== Mus musculus Tnpo2 – Transportin-2 ==

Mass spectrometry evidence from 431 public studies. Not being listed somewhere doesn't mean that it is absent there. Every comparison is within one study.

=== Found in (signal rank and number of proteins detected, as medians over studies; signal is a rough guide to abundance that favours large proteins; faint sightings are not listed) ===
• embryo head  no. 550 of 7400 (1 study)
• lens fiber cells  no. 520 of 2300 (1 study)
• reticulocytes  no. 570 of 2500 (1 study)
• ML-1 cells  no. 1000 of 7000 (1 study)
• pluripotent stem cells  no. 1100 of 7000 (1 study)
• midbrain  no. 930 of 5100 (1 study)
• muscle stem cells  no. 1100 of 6900 (1 study)
• C2C12 cells  no. 1100 of 7200 (1 study)
• thalamus  no. 1300 of 8800 (1 study)
• primary neurons  no. 1500 of 9200 (1 study)
• dentate gyrus  no. 1200 of 4700 (1 study)
• colon (Mus musculus with Citrobacter rodentium)  no. 1200 of 4700 (1 study)
• granulosa cells  no. 960 of 3200 (1 study)
• podocytes  no. 1500 of 7400 (1 study)
• mIMCD3 cells  no. 1300 of 5400 (1 study)
• cortical neurons (Mus musculus with West Nile virus)  no. 1200 of 4800 (1 study)
• 3T3-L1 adipocytes  no. 980 of 3000 (1 study)
• cortex  no. 1200 of 4200 (3 studies, 150 to 1300)
• neural progenitor cells  no. 1200 of 4600 (2 studies, 1000 to 1500)
• mini-oocytes  no. 1500 of 6000 (1 study)
• lung adenocarcinoma cells  no. 1400 of 5500 (1 study)
• cortico-hippocampal neurons  no. 1200 of 3800 (1 study)
• hippocampal neurons  no. 1600 of 7300 (2 studies, 1200 to 2100)
• prefrontal cortex  no. 1400 of 5600 (4 studies, 1100 to 1900)
• MEF cells  no. 1400 of 5100 (1 study)
• KPK cells  no. 1200 of 3700 (1 study)
• cortical neurons  no. 1400 of 5200 (8 studies, middle half 1100 to 1900)
• calvarial osteoblasts  no. 1400 of 4800 (1 study)
• gastruloids  no. 1400 of 5000 (1 study)
• nucleus accumbens  no. 1500 of 5400 (1 study)
• bEnd.3 cells  no. 1500 of 5300 (2 studies, 1500 to 1600)
• small intestine epithelium  no. 1500 of 4900 (1 study)
• corpus callosum  no. 1500 of 5100 (2 studies, 1300 to 1700)
• hematopoietic progenitor cells  no. 1700 of 6600 (1 study)
• MutuDC cells  no. 1700 of 6400 (1 study)
• lens  no. 1200 of 3100 (2 studies, 1000 to 1400)
• oocytes  no. 1400 of 3800 (2 studies, 550 to 2200)
• γδT17 cells  no. 1800 of 6100 (1 study)
• LM3 cells  no. 1700 of 5800 (1 study)
• forebrain  no. 2000 of 7600 (1 study)
• brain  no. 1700 of 5200 (40 studies, middle half 1400 to 2400)
• embryonic fibroblasts  no. 1900 of 6400 (21 studies, middle half 1400 to 2400)
• forepaw  no. 1400 of 3500 (1 study)
• CLU177 cells  no. 1600 of 4100 (1 study)
• B16 cells  no. 1800 of 5600 (1 study)
• pericytes  no. 1700 of 5000 (1 study)
• testis  no. 1800 of 5500 (8 studies, middle half 1400 to 2500)
• cerebral cortex  no. 1900 of 5600 (12 studies, middle half 1600 to 2700)
• KP-1 cells  no. 1500 of 3600 (1 study)
• hepatoma cells  no. 2300 of 8600 (1 study)
• embryonic cerebral cortex  no. 2000 of 6200 (2 studies, 1500 to 2500)
• back skin  no. 1500 of 3600 (1 study)
• striatum  no. 1900 of 5700 (7 studies, 740 to 3000)
• fibroblasts  no. 2100 of 6400 (2 studies, 1200 to 3000)
• iKras PDAC cells  no. 1900 of 5100 (1 study)
• hippocampus  no. 1800 of 4500 (35 studies, middle half 1600 to 2400)
• thymus  no. 2400 of 7900 (2 studies, 980 to 3800)
• medial prefrontal cortex  no. 1300 of 2400 (1 study)
• Ba/F3 cells  no. 1900 of 4900 (3 studies, 1800 to 2200)
• mixed forebrain culture  no. 1600 of 3300 (1 study)
• CGR8 cells  no. 2100 of 6000 (1 study)
• lung  no. 2200 of 6600 (11 studies, middle half 1800 to 3300)
• naive CD8+ T cells  no. 1900 of 4700 (2 studies, 1400 to 2400)
• stomach  no. 2500 of 7700 (3 studies, 2400 to 2800)
• retinal progenitor cells  no. 2000 of 4700 (1 study)
• pancreatic cancer cells  no. 2400 of 7100 (1 study)
• C2C12 myotubes  no. 2100 of 5400 (2 studies, 2000 to 2200)
• glomeruli  no. 2800 of 9700 (1 study)
• neocortex  no. 2100 of 5100 (1 study)
• dentate gyrus granule cell layer  no. 1800 of 3700 (1 study)
• dorsal root ganglion  no. 2600 of 7900 (3 studies, 1000 to 3900)
• cardiac endothelial cells  no. 1400 of 2100 (1 study)
• mast cells  no. 2400 of 6600 (1 study)
• AML12 cells  no. 1900 of 4100 (3 studies, 1500 to 1900)
• hippocampal CA pyramidal cell layer  no. 1800 of 3800 (1 study)
• cerebellum  no. 2400 of 6300 (6 studies, 1400 to 3400)
• embryonic stem cells  no. 2200 of 5000 (22 studies, middle half 1700 to 2500)
• full-grown oocytes  no. 1900 of 3800 (2 studies, 1700 to 2100)
• adipose tissue  no. 2500 of 6500 (1 study)
• LLC cells  no. 2300 of 5500 (1 study)
• anterior presomitic mesoderm  no. 2700 of 7500 (1 study)
• somites  no. 2700 of 7500 (1 study)
• MPC3 cells  no. 1600 of 2500 (1 study)
• brainstem  no. 2200 of 5000 (2 studies, 2200 to 2300)
• lung fibroblasts  no. 2700 of 7100 (1 study)
• round spermatids  no. 2500 of 6100 (2 studies, 2500 to 2600)
• epididymal white adipose tissue  no. 2700 of 6700 (2 studies, 1500 to 3800)
• retina  no. 2500 of 5900 (6 studies, 1800 to 3000)
• NIH-3T3 cells  no. 2400 of 5300 (6 studies, 1000 to 3200)
• thoracic aorta  no. 3000 of 7900 (1 study)
• microglia  no. 2600 of 6200 (7 studies, 2100 to 4800)
• Neuro-2a cells  no. 2900 of 7200 (2 studies, 2600 to 3100)
• hypothalamus  no. 2600 of 6200 (6 studies, 1300 to 4800)
• blood progenitor cells  no. 3100 of 8300 (1 study)
• B cells  no. 2800 of 6800 (2 studies, 1800 to 3700)
• embryo  no. 2500 of 5400 (2 studies, 1800 to 3200)
• alveolar type 2 cells  no. 2100 of 3700 (1 study)
• CD8+ T cells  no. 2800 of 6800 (9 studies, middle half 2500 to 3300)
• tenocytes  no. 2700 of 6200 (1 study)
• skeletal muscle  no. 2300 of 4600 (5 studies, 1800 to 4600)
• cancer-associated fibroblasts  no. 2600 of 5500 (1 study)
• primary myoblasts  no. 2700 of 6000 (1 study)
• neural retina  no. 2800 of 6200 (2 studies, 2700 to 2800)
• paw skin  no. 2900 of 6900 (2 studies, 2700 to 3100)
• cytotoxic T cells  no. 2800 of 6600 (5 studies, 2800 to 3500)
• reprogrammed hepatocytes  no. 2200 of 3800 (1 study)
• ventral tegmental area  no. 2000 of 3200 (1 study)
• ovary  no. 2900 of 6900 (2 studies, 2300 to 3600)
• gonadal white adipocytes  no. 3100 of 7600 (1 study)
• mammary tumor cells  no. 1800 of 2700 (1 study)
• activated CD4+ T cells  no. 2500 of 4800 (1 study)
• posterior presomitic mesoderm  no. 3100 of 7400 (1 study)
• olfactory bulb  no. 2500 of 4800 (2 studies, 1800 to 3100)
• spleen  no. 3100 of 7800 (8 studies, middle half 2600 to 3600)
• cultured hippocampal neurons  no. 2400 of 4400 (1 study)
• Th2 cells  no. 3000 of 7200 (2 studies, 2300 to 3700)
• head  no. 2700 of 5800 (1 study)
• forebrain excitatory neurons  no. 2500 of 4700 (1 study)
• liver sinusoidal endothelial cells  no. 2900 of 6500 (1 study)
• AML cells  no. 2700 of 5600 (1 study)
• kidney glomerulus  no. 3400 of 8800 (1 study)
• kidney  no. 3000 of 6700 (6 studies, 1800 to 5600)
• skin fibroblasts  no. 2700 of 5400 (1 study)
• spermatogonia  no. 3100 of 7300 (1 study)
• gonadal adipose tissue  no. 2900 of 6400 (1 study)
• kidney medullary cells  no. 2400 of 4200 (1 study)
• neural stem cells  no. 2900 of 6000 (2 studies, 2000 to 3800)
• B16-F10 cells  no. 3200 of 7400 (1 study)
• colon epithelial cells  no. 2900 of 6200 (2 studies, 1200 to 4700)
• lymph node T cells  no. 3100 of 7000 (1 study)
• subcutaneous adipose tissue  no. 3500 of 8700 (1 study)
• blastocyst  no. 2500 of 4200 (1 study)
• liver endothelial cells  no. 2400 of 4100 (1 study)
• BV-2 cells  no. 3000 of 6200 (3 studies, 2700 to 3500)
• NCU10K cells  no. 2300 of 3600 (1 study)
• alveolar macrophages  no. 2400 of 4000 (1 study)
• CD4+ T cells  no. 3300 of 7100 (7 studies, 1300 to 3900)
• colon  no. 3700 of 8800 (3 studies, 2600 to 4300)
• T cells  no. 3200 of 6800 (2 studies, 2600 to 3800)
• GT1-7 cells  no. 2400 of 3700 (1 study)
• cortical cultures (Mus musculus with Human alphaherpesvirus 1)  no. 2500 of 4100 (1 study)
• cortical GFP-negative cells  no. 2700 of 4700 (1 study)
• preCFU-E bone marrow progenitors  no. 2600 of 4400 (1 study)
• gastrocnemius muscle  no. 2700 of 4700 (2 studies, 2100 to 3300)
• visceral adipose tissue  no. 3800 of 8700 (1 study)
• large intestine  no. 3400 of 7300 (1 study)
• muscle-tendon junction  no. 2400 of 3400 (1 study)
• activated B cells  no. 3600 of 7800 (2 studies, 3100 to 4000)
• sciatic nerve  no. 3300 of 6700 (4 studies, 1500 to 3800)
• spermatocytes  no. 3400 of 7000 (1 study)
• brown adipose tissue  no. 3100 of 5600 (6 studies, 710 to 3900)
• spleen B cells  no. 3200 of 5900 (2 studies, 2900 to 3400)
• naive CD4+ T cells  no. 2700 of 4200 (2 studies, 2200 to 3100)
• bone marrow-derived macrophages  no. 3300 of 6300 (5 studies, 2000 to 3700)
• cortical cultures  no. 2700 of 4200 (1 study)
• heart  no. 3200 of 6000 (5 studies, 1800 to 3900)
• pancreatic islets  no. 3800 of 8400 (3 studies, 3600 to 4400)
• cortical astrocytes  no. 3400 of 6500 (1 study)
• lung neutrophils  no. 2800 of 4200 (1 study)
• BMA3.1A7 cells  no. 3200 of 5500 (1 study)
• subcutaneous white adipose tissue  no. 3400 of 6100 (3 studies, 3000 to 4400)
• spinal cord stem cell cultures  no. 3800 of 7700 (1 study)
• pancreatic cancer organoids  no. 3100 of 5100 (1 study)
• hepatocytes  no. 3800 of 7700 (2 studies, 3000 to 4600)
• preosteoclasts  no. 3300 of 5600 (1 study)
• small cell lung cancer cells  no. 3300 of 5700 (1 study)
• preMegE bone marrow progenitors  no. 2900 of 4200 (1 study)
• NSC-34 cells  no. 3500 of 6300 (1 study)
• E0771 cells  no. 3500 of 6000 (1 study)
• immortalized bone marrow-derived macrophages  no. 3400 of 5700 (2 studies, 2700 to 4100)
• lung tumor  no. 3000 of 4400 (1 study)
• activated splenocytes  no. 3200 of 5000 (1 study)
• cultured microglia  no. 3800 of 7000 (1 study)
• RAW264.7 cells  no. 3300 of 5500 (2 studies, 2500 to 4100)
• kidney tubules  no. 3600 of 6600 (1 study)
• Hepa 1-6 cells  no. 4000 of 7800 (1 study)
• natural killer cells  no. 3100 of 4600 (1 study)
• liver  no. 3500 of 6000 (33 studies, middle half 3100 to 3900)
• bone marrow  no. 4000 of 7600 (2 studies, 3400 to 4600)
• right ventricle  no. 3200 of 4900 (1 study)
• brain endothelial cells  no. 3700 of 6400 (2 studies)
• distal colon  no. 3600 of 6000 (1 study)
• immortalized macrophages  no. 3300 of 4900 (1 study)
• proximal colon  no. 3600 of 5900 (1 study)
• spinal cord neural stem cells  no. 3500 of 5400 (1 study)
• N9 microglia  no. 3800 of 6300 (1 study)
• glomerulus  no. 3500 of 5100 (2 studies, 2800 to 4100)
• small intestine  no. 3700 of 6000 (2 studies, 3300 to 4200)
• MH22a cells  no. 3800 of 6300 (1 study)
• IMG microglial cells  no. 4300 of 7700 (2 studies, 4000 to 4600)
• heart left ventricle  no. 3500 of 5100 (1 study)
• ileum  no. 3800 of 6100 (1 study)
• astrocytes  no. 4000 of 6800 (2 studies, 3800 to 4200)
• J774A.1 cells  no. 3800 of 5900 (1 study)
• cardiac outflow tract  no. 3900 of 6200 (1 study)
• pancreas  no. 4400 of 7400 (2 studies, 3800 to 5100)
• intestine  no. 4800 of 7800 (2 studies, 4200 to 5300)
• intestinal epithelial cells  no. 4600 of 7300 (1 study)
• forearm bone  no. 4400 of 6400 (1 study)
• splenic red pulp macrophages  no. 4400 of 6400 (1 study)
• spinal cord macrophages  no. 5500 of 8400 (1 study)

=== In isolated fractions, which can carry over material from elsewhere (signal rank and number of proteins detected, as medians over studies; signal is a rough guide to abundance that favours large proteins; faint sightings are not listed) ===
• cortical neuron neurites, neurites  no. 590 of 4500 (1 study)
• cerebral cortex, cytosol  no. 790 of 8200 (1 study)
• hippocampus, cytosol  no. 780 of 7800 (1 study)
• small intestinal epithelial cells, cytosol  no. 800 of 4900 (1 study)
• cortical neuron soma, soma  no. 950 of 5800 (1 study)
• C2C12 cells, cytoplasm  no. 1000 of 6900 (1 study)
• brain, nucleus  no. 770 of 3100 (1 study)
• cerebral cortex, synaptosomes  no. 1500 of 8100 (1 study)
• striatum, synaptosomes  no. 1600 of 7800 (1 study)
• embryonic stem cells, nucleus  no. 1200 of 4200 (1 study)
• embryonic stem cells, chromatin  no. 1800 of 7900 (1 study)
• hippocampus, synaptosomes  no. 1800 of 8100 (1 study)
• cerebral cortex, synaptoneurosomes  no. 2000 of 8600 (1 study)
• C2C12 cells, nucleus  no. 1600 of 5800 (1 study)
• bone marrow, cytoplasm  no. 2100 of 8000 (1 study)

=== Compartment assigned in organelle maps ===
• cytoplasm  liver

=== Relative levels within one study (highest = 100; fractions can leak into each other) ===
• brain 100, liver 37, kidney 18
• late 1-cell embryo 100, 4-cell embryo 96, 8-cell embryo 90, morula 83, down to blastocyst 36
• brain 100, liver 62, kidney 49
• brain 100, lung 71, stomach 52, gonadal adipose tissue 44, down to kidney 13
• fractions of neural stem cells: cytosol 100, whole 61, nucleus 30
• fractions of 4T1 cells: blebbisomes 100, large extracellular vesicles 88, 2800 g pellet 60, small extracellular vesicles 51, down to motile vesicles 22

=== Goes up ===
• LPS + IL-4 stimulation vs naive, in primary B cells from mouse lymph nodes, activated in culture: 2.1× (n=3)
• activated vs naive, in primary B cells from mouse lymph nodes: 4.5× (n=3)
• TLR9 ligand added vs none, in wild-type B cells stimulated with anti-IgM and anti-CD40, in splenic CD23+ B cells from mice, purified and stimulated in vitro: 1.3× (n=4)
• anti-IgM + anti-CD40 + IL-4 (40 h) vs naive, in B cells purified from lymph nodes of adult C57BL/6 mice: 2× (n=3)
• anti-IgM + IL-4 (40 h) vs naive, in B cells purified from lymph nodes of adult C57BL/6 mice: 1.8× (n=3)
• Igf2 GGCT motif deletion vs wild type, in C2C12 mouse myoblast cell lysates: 1.7×
• Ant2 knockout vs wild type, in CD8 T cells from spleen of mice: quantified only in Ant2 knockout (n=5)
• Klhl13 and Dusp9 heterozygous deletion vs XX wild type, in female 1.8 XX mouse embryonic stem cells: 1.7× (n=6)
• heterozygous Chchd10 mutant knock-in vs wild type, in heart tissue of mice: 1.3× (n=4)
• Ndufs4 knockout vs non-targeting control, in allograft tumors of mouse melanoma cells grown in C57BL/6 mice: 1.4× (n=4)
• 4F mini-oocytes (day 21) vs in vivo fully grown oocytes, in oocyte-like cells (mini-oocytes) induced in culture from mouse embryonic stem cells vs fully grown oocytes collected from ovaries of mice: 1.5× (n=3)
• 8F mini-oocytes (day 21) vs in vivo fully grown oocytes, in oocyte-like cells (mini-oocytes) induced in culture from mouse embryonic stem cells vs fully grown oocytes collected from ovaries of mice: 2× (n=3)
• Mettl9 knockout vs wild type, in neural stem cells differentiated in culture from mouse E14 embryonic stem cells: 1.8× (n=3)
• postnatal day 5 vs day 2, in oocytes isolated from mouse ovaries: 2.6× (n=6)

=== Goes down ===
• trametinib plus nintedanib (7 days) vs untreated, in secreted proteins in concentrated culture supernatant of mouse 9091 pancreatic cancer cells: 1.7× (n=3)
• 4 weeks vs 1 week of age, in brain of C57BL/6J mice: 1.7× (n=9)
• wild-type C. rodentium-attached cells (6 dpi) vs uninfected, in EpCAM+ colonic epithelial cells sorted from distal colon of C57BL/6 mice: 2× (n=3)
• CRM12 C. rodentium-attached cells (6 dpi) vs uninfected, in EpCAM+ colonic epithelial cells sorted from distal colon of C57BL/6 mice: 2.1× (n=3)
• ZNG1 mutant vs wild type, both with Beng50, in cultured mouse cells with mutant ZNG1 vs cultured mouse cells with wild-type ZNG1: 1.6× (n=4)
• LPS (6 h) vs untreated, in immortalized mouse macrophages (wild type): 1.9× (n=3)
• 4 weeks vs 1 week of age, in kidney of C57BL/6J mice: 1.9× (n=10)
• Apc/Smad4 intestinal cancer cachexia vs wild-type littermates, males, in liver of C57BL/6N-background mice: 1.3× (n=2)
• IgE and IL-4 vs untreated, in cultured primary mouse mast cells: 1.8× (n=4)
• 4 weeks vs 1 week of age, in spleen of C57BL/6J mice: 1.5× (n=10)

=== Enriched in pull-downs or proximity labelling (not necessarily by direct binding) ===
• anti-Gαo immunoprecipitate (GDP-treated lysate) vs control IgG immunoprecipitate, in immunoprecipitates from adult mouse brain lysates: 8.8× (n=3)
• Homer1 intrabody-TurboID vs control TurboID, in biotinylated proteins captured from hippocampal CA1 pyramidal neurons of mice: 7.3× (n=4)

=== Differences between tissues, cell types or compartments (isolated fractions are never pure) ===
• MoVes vs small EVs, in extracellular vesicles from mouse 4T1 breast cancer cells: 2× lower (n=3)
• MoVes vs large EVs, in extracellular vesicles from mouse 4T1 breast cancer cells: 4.6× lower (n=3)
• isolated brain endothelial cells vs full brain tissue, in Mus musculus: 3.9× lower (n=4)
• cerebellum vs frontal cortex, in Mus musculus: 1.5× lower (n=8)
• BFP-positive vs reporter-negative cells, in FACS-sorted cells from mouse embryonic stem cell-derived gastruloids: 1.6× higher (n=3)
• kidney vs brain, in Mus musculus: 5.7× lower (n=2)
• kidney vs brain, in Mus musculus: 2.1× lower (n=2)
• liver vs brain, in Mus musculus: 2.7× lower (n=2)
• liver vs brain, in Mus musculus: 1.6× lower (n=2)
• nucleus vs whole cell input, in mouse neural stem cells: 2× lower (n=4)
• nucleus vs cytosol, in mouse neural stem cells: 3.4× lower (n=4)

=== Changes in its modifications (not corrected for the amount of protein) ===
• S22 phosphorylation (Q99LG2): pilocarpine-induced status epilepticus vs mock treatment, both 4 h after, diazepam given to both, in hippocampus of adult male C57BL/6N mice: 1.5× higher (n=4)
• S22 phosphorylation (Q99LG2): pilocarpine-induced status epilepticus vs mock treatment, both 24 h after, diazepam given to both, in hippocampus of adult male C57BL/6N mice: 2.1× higher (n=4)